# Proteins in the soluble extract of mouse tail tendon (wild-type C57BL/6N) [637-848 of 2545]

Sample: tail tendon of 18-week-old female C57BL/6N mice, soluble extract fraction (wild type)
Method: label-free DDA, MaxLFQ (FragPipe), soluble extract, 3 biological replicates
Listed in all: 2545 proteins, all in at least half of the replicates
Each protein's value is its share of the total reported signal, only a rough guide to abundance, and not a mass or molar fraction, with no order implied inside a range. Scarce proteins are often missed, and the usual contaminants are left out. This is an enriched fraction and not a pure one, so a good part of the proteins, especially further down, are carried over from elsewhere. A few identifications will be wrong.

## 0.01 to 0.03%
gene name	protein	annotated in
Abca6	ATP-binding cassette sub-family A member 6	Golgi
Abi3bp	ABI family member 3 binding protein	
Acadvl	Very long-chain specific acyl-CoA dehydrogenase, mitochondrial	mitochondrion
Acot9	Acyl-coenzyme A thioesterase 9, mitochondrial	mitochondrion
Actr3	Actin-related protein 3	cytoplasm and cytoskeleton
Adh1	Alcohol dehydrogenase 1	cytoplasm
Adk	Adenosine kinase	nucleus and cytoplasm
Ahcy	Adenosylhomocysteinase	cytoplasm and melanosome
Aldh18a1	Delta-1-pyrroline-5-carboxylate synthase	mitochondrion
Aldh1l2	Mitochondrial 10-formyltetrahydrofolate dehydrogenase	mitochondrion
Anxa8	Annexin A8	
Ap2a1	AP-2 complex subunit alpha-1	cell membrane and membrane
Ap2a2	AP-2 complex subunit alpha-2	cell membrane and membrane
Ap2s1	AP-2 complex subunit sigma	cell membrane and membrane
Apoe	Apolipoprotein E	secreted and extracellular space
Arcn1	Coatomer subunit delta	cytoplasm and Golgi
Arhgdia	Rho GDP-dissociation inhibitor 1	cytoplasm
Arpc5	Actin-related protein 2/3 complex subunit 5	cytoplasm and cytoskeleton
Atp1a2	Sodium/potassium-transporting ATPase subunit alpha-2	membrane and cell membrane
Atp1b1	Sodium/potassium-transporting ATPase subunit beta-1	cell membrane and apical cell membrane
Atp2b4	Plasma membrane calcium-transporting ATPase 4	membrane and cell projection
Atp6v1b2	V-type proton ATPase subunit B, brain isoform	apical cell membrane and melanosome
Cask	Peripheral plasma membrane protein CASK	nucleus and cytoplasm
Casq1	Calsequestrin-1	endoplasmic reticulum and sarcoplasmic reticulum
Cct2	T-complex protein 1 subunit beta	cytoplasm
Cct3	T-complex protein 1 subunit gamma	cytoplasm
Cd44	CD44 antigen	cell membrane and cell projection
Ces1c	Carboxylesterase 1C	endoplasmic reticulum
Cfh	Complement factor H	secreted
Chchd3	MICOS complex subunit Mic19	mitochondrion and cytoplasm
Cherp	Calcium homeostasis endoplasmic reticulum protein	cytoplasm and perinuclear region
Cisd1	CDGSH iron-sulfur domain-containing protein 1	mitochondrion
Ckm	Creatine kinase M-type	cytoplasm
Clta	Clathrin light chain A	cytoplasmic vesicle membrane and membrane
Cltb	Clathrin light chain B	cytoplasmic vesicle membrane and membrane
Cox5a	Cytochrome c oxidase subunit 5A, mitochondrial	mitochondrion
Cpa3	Mast cell carboxypeptidase A	cytoplasmic vesicle and secretory vesicle
Crip2	Cysteine-rich protein 2	
Csrp1	Cysteine and glycine-rich protein 1	nucleus
Dab2	Disabled homolog 2	cytoplasmic vesicle and clathrin-coated vesicle membrane
Dars1	Aspartate--tRNA ligase, cytoplasmic	cytoplasm
Dbn1	Drebrin	cytoplasm and cell projection
Dctn1	Dynactin subunit 1	cytoplasm and cytoskeleton
Dctn2	Dynactin subunit 2	cytoplasm and cytoskeleton
Ddah2	Putative hydrolase DDAH2	cytoplasm and mitochondrion
Des	Desmin	cytoplasm and myofibril
Dhx9	ATP-dependent RNA helicase A	
Dld	Dihydrolipoyl dehydrogenase, mitochondrial	mitochondrion and nucleus
Dnaja2	DnaJ homolog subfamily A member 2	membrane
Dst	Dystonin	cytoplasm and cytoskeleton
Ecm1	Extracellular matrix protein 1	secreted and extracellular space
Eea1	Early endosome antigen 1	cytoplasm and early endosome membrane
Ehd4	EH domain-containing protein 4	early endosome membrane and recycling endosome membrane
Eif2s3x	Eukaryotic translation initiation factor 2 subunit 3, X-linked	cytoplasm and cytosol
Eif3a	Eukaryotic translation initiation factor 3 subunit A	cytoplasm and cytoskeleton
Eif3b	Eukaryotic translation initiation factor 3 subunit B	cytoplasm and stress granule
Eif3d	Eukaryotic translation initiation factor 3 subunit D	cytoplasm
Eif3h	Eukaryotic translation initiation factor 3 subunit H	cytoplasm
Elmo1	Engulfment and cell motility protein 1	cytoplasm and cell membrane
Enpp1	Ectonucleotide pyrophosphatase/phosphodiesterase family member 1	cell membrane and basolateral cell membrane
Ergic1	Endoplasmic reticulum-Golgi intermediate compartment protein 1	endoplasmic reticulum and Golgi
Erlin2	Erlin-2	endoplasmic reticulum
Etfdh	Electron transfer flavoprotein-ubiquinone oxidoreductase, mitochondrial	mitochondrion
Fam114a1	Protein Noxp20	cytoplasm
Fasn	Fatty acid synthase	cytoplasm and melanosome
Fbln1	Fibulin-1	secreted and extracellular space
Fermt2	Fermitin family homolog 2	cytoplasm and cell cortex
Fkbp11	Peptidyl-prolyl cis-trans isomerase FKBP11	membrane
Fndc1	Fibronectin type III domain-containing protein 1	
Ftl1	Ferritin light chain 1	cytoplasm and cytoplasmic vesicle
Gatd3	Glutamine amidotransferase-like class 1 domain-containing protein 3, mitochondrial	mitochondrion
Gja1	Gap junction alpha-1 protein	cell membrane and cell junction
Gna13	Guanine nucleotide-binding protein subunit alpha-13	membrane and melanosome
Gnai3	Guanine nucleotide-binding protein G(i) subunit alpha-3	cytoplasm and cell membrane
Golga3	Golgin subfamily A member 3	cytoplasm and Golgi
Gorasp2	Golgi reassembly-stacking protein 2	Golgi and endoplasmic reticulum
Gstp1	Glutathione S-transferase P 1	cytoplasm and mitochondrion
H2ac4	Histone H2A type 1-B	nucleus and chromosome
Hk1	Hexokinase-1	mitochondrion and cytoplasm
Hnrnpl	Heterogeneous nuclear ribonucleoprotein L	nucleus and nucleoplasm
Hnrnpm	Heterogeneous nuclear ribonucleoprotein M	nucleus
Hnrnpul1	Heterogeneous nuclear ribonucleoprotein U-like protein 1	nucleus
Hnrnpul2	Heterogeneous nuclear ribonucleoprotein U-like protein 2	nucleus
Hpx	Hemopexin	secreted
Hsd17b12	Very-long-chain 3-oxoacyl-CoA reductase	endoplasmic reticulum
Hsp90aa1	Heat shock protein HSP 90-alpha	nucleus and cytoplasm
Hspa12a	Heat shock 70 kDa protein 12A	cytoplasm and nucleus
Hspa1b	Heat shock 70 kDa protein 1B	cytoplasm and cytoskeleton
Hspb1	Heat shock protein beta-1	cytoplasm and nucleus
Iars2	Isoleucine--tRNA ligase, mitochondrial	mitochondrion
Ifitm3	Interferon-induced transmembrane protein 3	cell membrane and late endosome membrane
Ighg1	Immunoglobulin heavy constant gamma 1 (G1m marker)	
Igkc	Immunoglobulin kappa constant	
Ilk	Scaffold protein ILK	cell junction and focal adhesion
Itga5	Integrin alpha-5	cell membrane and cell junction
Lamb1	Laminin subunit beta-1	secreted and extracellular space
Ldhb	L-lactate dehydrogenase B chain	cytoplasm and mitochondrion
Lmnb2	Lamin-B2	nucleus
Lpar1	Lysophosphatidic acid receptor 1	cell surface and cell membrane
Lta4h	Leukotriene A-4 hydrolase	cytoplasm
Macroh2a1	Core histone macro-H2A.1	nucleus and chromosome
Mdh2	Malate dehydrogenase, mitochondrial	mitochondrion
Mpc2	Mitochondrial pyruvate carrier 2	mitochondrion
Mprip	Myosin phosphatase Rho-interacting protein	
Mtch2	Mitochondrial carrier homolog 2	mitochondrion
Myh10	Myosin-10	cell projection and lamellipodium
Myh14	Myosin-14	
Myl2	Myosin regulatory light chain 2, ventricular/cardiac muscle isoform	cytoplasm and myofibril
Nceh1	Neutral cholesterol ester hydrolase 1	cell membrane and microsome
Ncl	Nucleolin	nucleus and nucleolus
Ncln	BOS complex subunit NCLN	endoplasmic reticulum
Ndufa8	NADH dehydrogenase [ubiquinone] 1 alpha subcomplex subunit 8	mitochondrion
Ndufs1	NADH-ubiquinone oxidoreductase 75 kDa subunit, mitochondrial	mitochondrion
Ndufs2	NADH dehydrogenase [ubiquinone] iron-sulfur protein 2, mitochondrial	mitochondrion
Nfia	Nuclear factor 1 A-type	nucleus
Niban1	Protein Niban 1	cytoplasm and membrane
Nid2	Nidogen-2	secreted and extracellular space
Nptn	Neuroplastin	cell membrane and postsynaptic density
Opa1	Dynamin-like GTPase OPA1, mitochondrial	mitochondrion
Pafah1b1	Platelet-activating factor acetylhydrolase IB subunit beta	cytoplasm and cytoskeleton
Park7	Parkinson disease protein 7 homolog	cell membrane and cytoplasm
Parva	Alpha-parvin	cell junction and focal adhesion
Pdgfrb	Platelet-derived growth factor receptor beta	cell membrane and cytoplasmic vesicle
Pdhb	Pyruvate dehydrogenase E1 component subunit beta, mitochondrial	mitochondrion
Pdlim5	PDZ and LIM domain protein 5	postsynaptic density and presynapse
Pepd	Xaa-Pro dipeptidase	
Pgam1	Phosphoglycerate mutase 1	
Pgd	6-phosphogluconate dehydrogenase, decarboxylating	cytoplasm
Pgm5	Phosphoglucomutase-like protein 5	cell junction and adherens junction
Plpp3	Phospholipid phosphatase 3	cell membrane and basolateral cell membrane
Plxdc2	Plexin domain-containing protein 2	membrane
Ppl	Periplakin	
Ppp2r1a	Serine/threonine-protein phosphatase 2A 65 kDa regulatory subunit A alpha isoform	cytoplasm and nucleus
Ppp3ca	Protein phosphatase 3 catalytic subunit alpha	cytoplasm and cell membrane
Prep	Prolyl endopeptidase	cytoplasm
Prkacb	cAMP-dependent protein kinase catalytic subunit beta	cytoplasm and cell membrane
Psma1	Proteasome subunit alpha type-1	cytoplasm and nucleus
Psma2	Proteasome subunit alpha type-2	cytoplasm and nucleus
Psma5	Proteasome subunit alpha type-5	cytoplasm and nucleus
Psmb1	Proteasome subunit beta type-1	cytoplasm and nucleus
Psmb3	Proteasome subunit beta type-3	cytoplasm and nucleus
Psmb4	Proteasome subunit beta type-4	cytoplasm and nucleus
Psmb5	Proteasome subunit beta type-5	cytoplasm and nucleus
Psmb6	Proteasome subunit beta type-6	cytoplasm and nucleus
Psmc2	26S proteasome regulatory subunit 7	cytoplasm
Psmc5	26S proteasome regulatory subunit 8	cytoplasm and nucleus
Psmd2	26S proteasome non-ATPase regulatory subunit 2	
Psmd3	26S proteasome non-ATPase regulatory subunit 3	
Psmd5	26S proteasome non-ATPase regulatory subunit 5	
Ptbp1	Polypyrimidine tract-binding protein 1	nucleus
Rbmxl1	RNA binding motif protein, X-linked-like-1	nucleus
Rhoa	Transforming protein RhoA	cell membrane and cytoplasm
Rnh1	Ribonuclease inhibitor	cytoplasm and nucleus
Rpl28	Large ribosomal subunit protein eL28	cytoplasm
Rpl36	Large ribosomal subunit protein eL36	cytoplasm and cytosol
Rpl38	Large ribosomal subunit protein eL38	cytoplasm
Rps10	Small ribosomal subunit protein eS10	cytoplasm and nucleus
Rps17	Small ribosomal subunit protein eS17	cytoplasm and nucleus
Rps23	Small ribosomal subunit protein uS12	cytoplasm and cytosol
Rps27l	Small ribosomal subunit protein eS27-like	
Rps28	Small ribosomal subunit protein eS28	cytoplasm and cytosol
S100a13	Protein S100-A13	cytoplasm and secreted
Sdhb	Succinate dehydrogenase [ubiquinone] iron-sulfur subunit, mitochondrial	mitochondrion
Sdhc	Succinate dehydrogenase cytochrome b560 subunit, mitochondrial	mitochondrion
Sec24d	SEC24 homolog D, COPII coat complex component	
Septin9	Septin-9	cytoplasm and cytoskeleton
Slc25a1	Tricarboxylate transport protein, mitochondrial	mitochondrion
Slc25a24	Mitochondrial adenyl nucleotide antiporter SLC25A24	mitochondrion
Sncg	Gamma-synuclein	cytoplasm and perinuclear region
Snrpd1	Small nuclear ribonucleoprotein Sm D1	cytoplasm and cytosol
Snrpd3	Small nuclear ribonucleoprotein Sm D3	cytoplasm and cytosol
Sntb2	Beta-2-syntrophin	membrane and cytoplasmic vesicle
Spcs1	Signal peptidase complex subunit 1	
Spcs2	Signal peptidase complex subunit 2	endoplasmic reticulum
Srp72	Signal recognition particle subunit SRP72	
Srsf1	Serine/arginine-rich splicing factor 1	cytoplasm and nucleus
Srsf2	Serine/arginine-rich splicing factor 2	nucleus and nucleoplasm
Stt3a	Dolichyl-diphosphooligosaccharide--protein glycosyltransferase subunit STT3A	endoplasmic reticulum
Suclg1	Succinate--CoA ligase [ADP/GDP-forming] subunit alpha, mitochondrial	mitochondrion
Sun2	SUN domain-containing protein 2	nucleus and endosome membrane
Surf4	Surfeit locus protein 4	endoplasmic reticulum and Golgi
Susd2	Sushi domain-containing protein 2	cell membrane
Syncrip	Heterogeneous nuclear ribonucleoprotein Q	nucleus and nucleoplasm
Sypl1	Synaptophysin-like protein 1	cytoplasmic vesicle membrane and melanosome
Tbl2	Transducin beta-like protein 2	
Tecr	Very-long-chain enoyl-CoA reductase	endoplasmic reticulum
Thbs1	Thrombospondin 1	
Tmt1a	Thiol methyltransferase 1A1	
Tmx1	Thioredoxin-related transmembrane protein 1	endoplasmic reticulum and mitochondrion
Tnnt1	Troponin T, slow skeletal muscle	
Tpi1	Triosephosphate isomerase	cytoplasm
Tpp2	Tripeptidyl-peptidase 2	cytoplasm and nucleus
Tppp3	Tubulin polymerization-promoting protein family member 3	cytoplasm and cytoskeleton
Tpr	Nucleoprotein TPR	nucleus and nuclear pore complex
Tsn	Translin	cytoplasm and nucleus
Tuba4a	Tubulin alpha-4A chain	cytoplasm and cytoskeleton
Tufm	Elongation factor Tu, mitochondrial	mitochondrion
Uba1	Ubiquitin-like modifier-activating enzyme 1	cytoplasm and mitochondrion
Ube2v1	Ubiquitin-conjugating enzyme E2 variant 1	nucleus
Uggt1	UDP-glucose:glycoprotein glucosyltransferase 1	endoplasmic reticulum
Ugp2	UTP--glucose-1-phosphate uridylyltransferase	cytoplasm
Uqcrfs1	Cytochrome b-c1 complex subunit Rieske, mitochondrial	mitochondrion
Uso1	General vesicular transport factor p115	cytoplasm and cytosol
Vars1	Valine--tRNA ligase	
Vdac3	Non-selective voltage-gated ion channel VDAC3	mitochondrion and membrane
Vit	Vitrin	secreted and extracellular space
Vps26a	Vacuolar protein sorting-associated protein 26A	cytoplasm and endosome membrane
Vps35	Vacuolar protein sorting-associated protein 35	cytoplasm and membrane
Vtn	Vitronectin	secreted and extracellular space
Vwa5a	von Willebrand factor A domain-containing protein 5A	
Wdr1	WD repeat-containing protein 1	cytoplasm and cytoskeleton
Wfs1	Wolframin	endoplasmic reticulum and cytoplasmic vesicle